Proteins co-purifying with GFP-tagged Aubergine from 0–2 h Drosophila melanogaster embryos

Aubergine (Aub) is a PIWI-family Argonaute that binds piRNAs. It is deposited by the mother into the egg, where it concentrates in the posterior germ plasm and regulates maternal mRNAs. GFP-Aub was expressed in the mother's germline under nos-Gal4 and pulled down with GFP-trap beads from early embryos, alongside endogenous Aub. Pull-downs from embryos expressing GFP alone serve as the background control.

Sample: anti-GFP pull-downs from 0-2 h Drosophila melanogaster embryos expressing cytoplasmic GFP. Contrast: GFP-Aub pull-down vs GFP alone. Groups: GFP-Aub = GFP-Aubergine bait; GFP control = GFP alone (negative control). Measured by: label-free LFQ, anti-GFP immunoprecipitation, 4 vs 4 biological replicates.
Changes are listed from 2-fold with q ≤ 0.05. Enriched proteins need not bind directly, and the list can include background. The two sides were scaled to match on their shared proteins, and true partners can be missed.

Of 1005 proteins compared, 44 were enriched.

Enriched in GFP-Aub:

| gene | protein | fold |
| --- | --- | --- |
| tud | Protein tudor | 180x |
| aub | Protein aubergine | 180x |
| SNF4Agamma | LD22662p | 11x |
| Dmel\CG7878 | RNA helicase | 10x |
| AMPKalpha | non-specific serine/threonine protein kinase | 6.5x |
| RpL24 | Large ribosomal subunit protein eL24 | 6.5x |
| Nost | Nostrin, isoform H | 6.4x |
| RpS18 | Small ribosomal subunit protein uS13 | 6x |
| RpL21 | Large ribosomal subunit protein eL21 | 6x |
| RpS4 | Small ribosomal subunit protein eS4 | 5.5x |
| RpL26 | GEO07453p1 | 5.3x |
| rig | Gem-associated protein 5 | 5.2x |
| Su(var)2-10 | Suppressor of variegation 2-10, isoform I | 4.8x |
| RpL36 | Large ribosomal subunit protein eL36 | 4.8x |
| larp | La-related protein 1 | 4.7x |
| Dmel\CG8003 | LD35289p | 4.3x |
| RpS6 | Small ribosomal subunit protein eS6 | 4.3x |
| RpL14 | Large ribosomal subunit protein eL14 | 4.2x |
| RpS27 | 40S ribosomal protein S27 | 4.2x |
| RpS10b | Small ribosomal subunit protein eS10B | 4.1x |
| RpS11 | Small ribosomal subunit protein uS17 | 3.9x |
| pAbp | Polyadenylate-binding protein | 3.6x |
| RpLP1 | Large ribosomal subunit protein P1 | 3.2x |
| RpS8 | Small ribosomal subunit protein eS8 | 3.2x |
| rump | FI21236p1 | 3.2x |
| RpL12 | Large ribosomal subunit protein uL11 | 3.1x |
| RpL3 | Large ribosomal subunit protein uL3 | 3x |
| RpL10Ab | Large ribosomal subunit protein uL1 | 3x |
| Pdcd4 | Programmed cell death protein 4 | 3x |
| RpL19 | Large ribosomal subunit protein eL19 | 2.9x |
| RpL9 | Large ribosomal subunit protein uL6 | 2.9x |
| nop5 | Nucleolar protein 58 | 2.8x |
| RpS25 | Small ribosomal subunit protein eS25 | 2.8x |
| RpS15Aa/RpS15Ab | Small ribosomal subunit protein uS8A | 2.8x |
| RpL18A | Large ribosomal subunit protein eL20 | 2.8x |
| RpL30 | Large ribosomal subunit protein eL30 | 2.7x |
| Nup133 | Nuclear pore complex protein Nup133 | 2.7x |
| BicC | Protein bicaudal C | 2.7x |
| RpL13 | Large ribosomal subunit protein eL13 | 2.7x |
| tral | Trailer hitch, isoform H | 2.4x |
| CCT5 | T-complex protein 1 subunit epsilon | 2.1x |

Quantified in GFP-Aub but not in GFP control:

| gene name | protein | replicates detected |
| --- | --- | --- |
| fit | Female-specific independent of transformer | 4/4 |
| vls | Protein valois | 4/4 |
| CG6693 | J domain-containing protein CG6693 | 4/4 |

Tudor, a germ-plasm scaffold that binds arginine-methylated Aub, is the most enriched partner. Valois, the WD-repeat partner of the PRMT5 methylosome, is detected only with the bait. Many ribosomal proteins and poly(A)-binding protein also co-purify, in line with Aub's link to translation; lysates were not treated with nuclease, so some of these partners may be bridged by RNA.